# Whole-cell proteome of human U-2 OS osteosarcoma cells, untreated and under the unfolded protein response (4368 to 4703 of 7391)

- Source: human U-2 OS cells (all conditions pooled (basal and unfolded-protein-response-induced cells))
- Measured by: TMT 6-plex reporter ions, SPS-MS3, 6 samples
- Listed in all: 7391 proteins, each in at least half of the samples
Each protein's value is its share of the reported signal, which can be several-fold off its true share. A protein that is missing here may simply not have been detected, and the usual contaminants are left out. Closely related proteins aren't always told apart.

LRRC14 [Q15048]: 41 ppm; NT5DC3 [Q86UY8]: 41 ppm; ARHGEF17 [Q96PE2]: 41 ppm; PKMYT1 [Q99640]: 41 ppm; ABCC4 [O15439]: 41 ppm; LSM8 [O95777]: 41 ppm; GLE1 [Q53GS7]: 41 ppm; ZFPL1 [O95159]: 41 ppm; MRPL43 [Q8N983]: 41 ppm; ALG5 [Q9Y673]: 41 ppm; PCNT [O95613]: 41 ppm; SAC3D1 [A6NKF1]: 41 ppm; SYNGR2 [O43760]: 41 ppm; LHPP [Q9H008]: 41 ppm; MRM1 [Q6IN84]: 41 ppm; YJU2 [Q9BW85]: 41 ppm; KAT2A [Q92830]: 41 ppm; USP1 [O94782]: 41 ppm; MRPS33 [Q9Y291]: 41 ppm; DPH6 [Q7L8W6]: 41 ppm; MELTF [P08582]: 41 ppm; UBR3 [Q6ZT12]: 41 ppm; CKS1B [P61024]: 41 ppm; TRABD [Q9H4I3]: 41 ppm; RPL38 [P63173]: 41 ppm; KIF3A [Q9Y496]: 41 ppm; EPHB4 [P54760]: 41 ppm; B4GALNT1 [Q00973]: 41 ppm; EPC1 [Q9H2F5]: 41 ppm; CFAP20 [Q9Y6A4]: 41 ppm.
MAZ [P56270]: 41 ppm; TLE3 [Q04726]: 41 ppm; IFT25 [Q9Y547]: 41 ppm; EXD2 [Q9NVH0]: 41 ppm; GALNT1 [Q10472]: 40 ppm; GTF2H4 [Q92759]: 40 ppm; PANK4 [Q9NVE7]: 40 ppm; CTNNA2 [P26232]: 40 ppm; TXNL4B [Q9NX01]: 40 ppm; PFKFB3 [Q16875]: 40 ppm; AHDC1 [Q5TGY3]: 40 ppm; SRP14 [P37108]: 40 ppm; GLCE [O94923]: 40 ppm; LIN54 [Q6MZP7]: 40 ppm; LATS1 [O95835]: 40 ppm; GTF2H2 [Q13888]: 40 ppm; PRPF38A [Q8NAV1]: 40 ppm; AKT3 [Q9Y243]: 40 ppm; HSDL1 [Q3SXM5]: 40 ppm; NTAN1 [Q96AB6]: 40 ppm; ATG101 [Q9BSB4]: 40 ppm; ELL [P55199]: 40 ppm; MGST3 [O14880]: 40 ppm; PIK3R1 [P27986]: 40 ppm; TSPYL1 [Q9H0U9]: 40 ppm; TBC1D24 [Q9ULP9]: 40 ppm; TSC22D2 [O75157]: 40 ppm; DMXL1 [Q9Y485]: 40 ppm; UTP23 [Q9BRU9]: 40 ppm; DGUOK [Q16854]: 40 ppm.
IMPACT [Q9P2X3]: 40 ppm; RAD51C [O43502]: 40 ppm; FAM107B [Q9H098]: 40 ppm; TSC2 [P49815]: 40 ppm; ZFYVE16 [Q7Z3T8]: 40 ppm; UBAP1 [Q9NZ09]: 40 ppm; INPP5K [Q9BT40]: 40 ppm; GPN1 [Q9HCN4]: 40 ppm; C3orf38 [Q5JPI3]: 40 ppm; CDK16 [Q00536]: 40 ppm; RELCH [Q9P260]: 39 ppm; AMBRA1 [Q9C0C7]: 39 ppm; COX6B1 [P14854]: 39 ppm; PRKD2 [Q9BZL6]: 39 ppm; GALT [P07902]: 39 ppm; LOXL4 [Q96JB6]: 39 ppm; CD40 [P25942]: 39 ppm; ATP6V0A2 [Q9Y487]: 39 ppm; MAGI1 [Q96QZ7]: 39 ppm; RBM45 [Q8IUH3]: 39 ppm; DNAAF2 [Q9NVR5]: 39 ppm; DRAP1 [Q14919]: 39 ppm; AGFG2 [O95081]: 39 ppm; PAFAH1B2 [P68402]: 39 ppm; WRNIP1 [Q96S55]: 39 ppm; MAN1A2 [O60476]: 39 ppm; TSEN54 [Q7Z6J9]: 39 ppm; UBE2V1 [Q13404]: 39 ppm; WDR13 [Q9H1Z4]: 39 ppm; POLR3F [Q9H1D9]: 39 ppm.
DYNLRB1 [Q9NP97]: 39 ppm; MPP2 [Q14168]: 39 ppm; DUSP11 [O75319]: 39 ppm; GSTT1 [P30711]: 39 ppm; RHOF [Q9HBH0]: 39 ppm; XPNPEP3 [Q9NQH7]: 39 ppm; PFN2 [P35080]: 39 ppm; RBPJ [Q06330]: 39 ppm; RP9 [Q8TA86]: 39 ppm; NGRN [Q9NPE2]: 39 ppm; CDK11B [P21127]: 39 ppm; RABGAP1L [Q5R372]: 39 ppm; CORO2A [Q92828]: 39 ppm; MEAF6 [Q9HAF1]: 39 ppm; NCAPH2 [Q6IBW4]: 39 ppm; SS18L1 [O75177]: 39 ppm; TFE3 [P19532]: 39 ppm; SAMD1 [Q6SPF0]: 39 ppm; RPS27 [P42677]: 39 ppm; CACTIN [Q8WUQ7]: 39 ppm; NADSYN1 [Q6IA69]: 39 ppm; ORC6 [Q9Y5N6]: 38 ppm; CAMKK1 [Q8N5S9]: 38 ppm; VGLL4 [Q14135]: 38 ppm; CEP85 [Q6P2H3]: 38 ppm; RC3H1 [Q5TC82]: 38 ppm; SFXN1 [Q9H9B4]: 38 ppm; MED25 [Q71SY5]: 38 ppm; CBX8 [Q9HC52]: 38 ppm; COMMD5 [Q9GZQ3]: 38 ppm.
CDCA7L [Q96GN5]: 38 ppm; TIMM10 [P62072]: 38 ppm; POLR3E [Q9NVU0]: 38 ppm; PLEKHF2 [Q9H8W4]: 38 ppm; MRGBP [Q9NV56]: 38 ppm; OXR1 [Q8N573]: 38 ppm; VPS11 [Q9H270]: 38 ppm; PDF [Q9HBH1]: 38 ppm; YRDC [Q86U90]: 38 ppm; EPN2 [O95208]: 38 ppm; SAMD4A [Q9UPU9]: 38 ppm; ATRIP [Q8WXE1]: 38 ppm; ITPRID2 [P28290]: 38 ppm; TBL1X [O60907]: 38 ppm; SDSL [Q96GA7]: 38 ppm; TIMM17A [Q99595]: 38 ppm; KYAT1 [Q16773]: 38 ppm; RCC1L [Q96I51]: 38 ppm; NFIB [O00712]: 38 ppm; CHMP2B [Q9UQN3]: 38 ppm; MSL1 [Q68DK7]: 38 ppm; FOLR1 [P15328]: 38 ppm; VPS26B [Q4G0F5]: 38 ppm; NDUFS4 [O43181]: 38 ppm; ATP11A [P98196]: 38 ppm; MTG2 [Q9H4K7]: 38 ppm; WWP2 [O00308]: 38 ppm; INTS6 [Q9UL03]: 38 ppm; SLC38A2 [Q96QD8]: 38 ppm; GATD1 [Q8NB37]: 38 ppm.
SLC7A11 [Q9UPY5]: 38 ppm; TRIM16 [O95361]: 37 ppm; MED18 [Q9BUE0]: 37 ppm; ZFYVE26 [Q68DK2]: 37 ppm; WDR81 [Q562E7]: 37 ppm; MICOS13 [Q5XKP0]: 37 ppm; RAPGEF6 [Q8TEU7]: 37 ppm; RALGAPB [Q86X10]: 37 ppm; COPS7B [Q9H9Q2]: 37 ppm; FAM177A1 [Q8N128]: 37 ppm; DUSP9 [Q99956]: 37 ppm; MCTS1 [Q9ULC4]: 37 ppm; PHKA2 [P46019]: 37 ppm; PPP2R3A [Q06190]: 37 ppm; COX20 [Q5RI15]: 37 ppm; DDX19A [Q9NUU7]: 37 ppm; LNPK [Q9C0E8]: 37 ppm; TRUB2 [O95900]: 37 ppm; APP [P05067]: 37 ppm; TMEM106B [Q9NUM4]: 37 ppm; RMDN2 [Q96LZ7]: 37 ppm; RAB11FIP2 [Q7L804]: 37 ppm; LAMC2 [Q13753]: 37 ppm; BMP1 [P13497]: 37 ppm; SEPTIN3 [Q9UH03]: 37 ppm; RCHY1 [Q96PM5]: 37 ppm; PNPLA6 [Q8IY17]: 37 ppm; SFR1 [Q86XK3]: 37 ppm; TECR [Q9NZ01]: 37 ppm; ESS2 [Q96DF8]: 37 ppm.
NDUFB10 [O96000]: 37 ppm; PNISR [Q8TF01]: 37 ppm; ARHGEF11 [O15085]: 37 ppm; NMNAT1 [Q9HAN9]: 37 ppm; NEIL2 [Q969S2]: 37 ppm; TANC2 [Q9HCD6]: 37 ppm; CCDC59 [Q9P031]: 37 ppm; DENND4A [Q7Z401]: 37 ppm; LIN9 [Q5TKA1]: 37 ppm; HMGN3 [Q15651]: 37 ppm; CNOT11 [Q9UKZ1]: 37 ppm; COMMD8 [Q9NX08]: 37 ppm; TRIM44 [Q96DX7]: 37 ppm; GEMIN8 [Q9NWZ8]: 36 ppm; UQCC1 [Q9NVA1]: 36 ppm; POLE4 [Q9NR33]: 36 ppm; BECN1 [Q14457]: 36 ppm; STARD3NL [O95772]: 36 ppm; ACAD8 [Q9UKU7]: 36 ppm; VMP1 [Q96GC9]: 36 ppm; GTPBP2 [Q9BX10]: 36 ppm; ZNF384 [Q8TF68]: 36 ppm; SCAMP2 [O15127]: 36 ppm; SLC2A1 [P11166]: 36 ppm; HPS4 [Q9NQG7]: 36 ppm; RRAGA [Q7L523]: 36 ppm; PDGFRB [P09619]: 36 ppm; RSRC1 [Q96IZ7]: 36 ppm; SIGMAR1 [Q99720]: 36 ppm; CPT2 [P23786]: 36 ppm.
RPL26 [P61254]: 36 ppm; CCNB1 [P14635]: 36 ppm; TAPBP [O15533]: 36 ppm; TMEM263 [Q8WUH6]: 36 ppm; LPGAT1 [Q92604]: 36 ppm; TYW1 [Q9NV66]: 36 ppm; VPS72 [Q15906]: 36 ppm; ELP5 [Q8TE02]: 36 ppm; TIMM17B [O60830]: 36 ppm; PTMA [P06454]: 36 ppm; SYPL1 [Q16563]: 36 ppm; BIN3 [Q9NQY0]: 36 ppm; JADE3 [Q92613]: 36 ppm; NIPSNAP3A [Q9UFN0]: 36 ppm; GPD1L [Q8N335]: 36 ppm; NDUFB11 [Q9NX14]: 36 ppm; MRPS6 [P82932]: 36 ppm; CENPV [Q7Z7K6]: 36 ppm; ARHGAP21 [Q5T5U3]: 36 ppm; ARL6IP4 [Q66PJ3]: 36 ppm; WDR54 [Q9H977]: 36 ppm; ACSS2 [Q9NR19]: 36 ppm; NDUFAB1 [O14561]: 36 ppm; GAS6 [Q14393]: 36 ppm; LAMTOR5 [O43504]: 36 ppm; PTTG1 [O95997]: 36 ppm; RANBP9 [Q96S59]: 36 ppm; USP33 [Q8TEY7]: 35 ppm; PIP5K1A [Q99755]: 35 ppm; TAP1 [Q03518]: 35 ppm.
TAF12 [Q16514]: 35 ppm; SELENOS [Q9BQE4]: 35 ppm; UBXN2B [Q14CS0]: 35 ppm; CEP170B [Q9Y4F5]: 35 ppm; LAGE3 [Q14657]: 35 ppm; SLBP [Q14493]: 35 ppm; CAMK1 [Q14012]: 35 ppm; CGAS [Q8N884]: 35 ppm; IQCJ-SCHIP1 [B3KU38]: 35 ppm; JAM3 [Q9BX67]: 35 ppm; IVNS1ABP [Q9Y6Y0]: 35 ppm; FBXO17 [Q96EF6]: 35 ppm; PEAK1 [Q9H792]: 35 ppm; LSM3 [P62310]: 35 ppm; NVL [O15381]: 35 ppm; JAK1 [P23458]: 35 ppm; MIB1 [Q86YT6]: 35 ppm; TRADD [Q15628]: 35 ppm; KIFAP3 [Q92845]: 35 ppm; LDLRAP1 [Q5SW96]: 35 ppm; ZCCHC3 [Q9NUD5]: 35 ppm; POU2F1 [P14859]: 35 ppm; PLCD3 [Q8N3E9]: 35 ppm; ATG13 [O75143]: 35 ppm; L3MBTL3 [Q96JM7]: 35 ppm; FAIM [Q9NVQ4]: 35 ppm; DCUN1D3 [Q8IWE4]: 35 ppm; MECR [Q9BV79]: 35 ppm; CDK2AP1 [O14519]: 35 ppm; MTCL2 [O94964]: 35 ppm.
COMMD10 [Q9Y6G5]: 35 ppm; DOCK5 [Q9H7D0]: 35 ppm; AK6 [Q9Y3D8]: 35 ppm; TRMT61B [Q9BVS5]: 35 ppm; PTPN14 [Q15678]: 35 ppm; UBQLN4 [Q9NRR5]: 35 ppm; SCD [O00767]: 35 ppm; SLC39A6 [Q13433]: 35 ppm; STX17 [P56962]: 35 ppm; C15orf40 [Q8WUR7]: 35 ppm; MRPL54 [Q6P161]: 35 ppm; SOX12 [O15370]: 35 ppm; FNTA [P49354]: 35 ppm; TACC2 [O95359]: 35 ppm; CALCOCO1 [Q9P1Z2]: 35 ppm; CROCC [Q5TZA2]: 35 ppm; TRMT10A [Q8TBZ6]: 35 ppm; APAF1 [O14727]: 35 ppm; PIK3R2 [O00459]: 34 ppm; SMARCAL1 [Q9NZC9]: 34 ppm; MDP1 [Q86V88]: 34 ppm; OSTF1 [Q92882]: 34 ppm; SAMD9 [Q5K651]: 34 ppm; KCMF1 [Q9P0J7]: 34 ppm; SLC39A11 [Q8N1S5]: 34 ppm; FLCN [Q8NFG4]: 34 ppm; ATG12 [O94817]: 34 ppm; ARID4B [Q4LE39]: 34 ppm; TNIK [Q9UKE5]: 34 ppm; SCARB1 [Q8WTV0]: 34 ppm.
DNAL1 [Q4LDG9]: 34 ppm; UMAD1 [C9J7I0]: 34 ppm; ARL8B [Q9NVJ2]: 34 ppm; DROSHA [Q9NRR4]: 34 ppm; ZNF451 [Q9Y4E5]: 34 ppm; USP6NL [Q92738]: 34 ppm; TMED5 [Q9Y3A6]: 34 ppm; PMM1 [Q92871]: 34 ppm; DPYSL5 [Q9BPU6]: 34 ppm; NAA20 [P61599]: 34 ppm; ITPKC [Q96DU7]: 34 ppm; YEATS2 [Q9ULM3]: 34 ppm; UBE3C [Q15386]: 34 ppm; LBH [Q53QV2]: 34 ppm; RALBP1 [Q15311]: 34 ppm; ELMOD2 [Q8IZ81]: 34 ppm; METTL15 [A6NJ78]: 34 ppm; WDR41 [Q9HAD4]: 34 ppm; CDYL [Q9Y232]: 34 ppm; PDZD11 [Q5EBL8]: 34 ppm; TBC1D2 [Q9BYX2]: 34 ppm; TMEM97 [Q5BJF2]: 34 ppm; WDR7 [Q9Y4E6]: 34 ppm; HACL1 [Q9UJ83]: 34 ppm; CHMP5 [Q9NZZ3]: 34 ppm; WNK3 [Q9BYP7]: 34 ppm; YAP1 [P46937]: 34 ppm; SASS6 [Q6UVJ0]: 33 ppm; CDKN3 [Q16667]: 33 ppm; FKBPL [Q9UIM3]: 33 ppm.
ELP4 [Q96EB1]: 33 ppm; TEX264 [Q9Y6I9]: 33 ppm; STARD13 [Q9Y3M8]: 33 ppm; FUCA2 [Q9BTY2]: 33 ppm; WASHC2C [Q9Y4E1]: 33 ppm; APIP [Q96GX9]: 33 ppm.